== BT_0430, Indolepyruvate oxidoreductase subunit IorA in Bacteroides thetaiotaomicron ==

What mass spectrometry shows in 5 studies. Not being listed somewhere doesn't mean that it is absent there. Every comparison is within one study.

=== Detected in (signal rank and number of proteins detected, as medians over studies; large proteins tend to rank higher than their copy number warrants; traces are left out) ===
cultured cells  #580 of 1900 (4 studies, 500 to 630)
cultured cells (Bacteroides thetaiotaomicron with Agathobacter rectalis)  #610 of 2000 (1 study)

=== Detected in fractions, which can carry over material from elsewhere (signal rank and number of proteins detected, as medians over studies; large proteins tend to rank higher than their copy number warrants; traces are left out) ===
cultured cells, membranes  #960 of 3200 (1 study)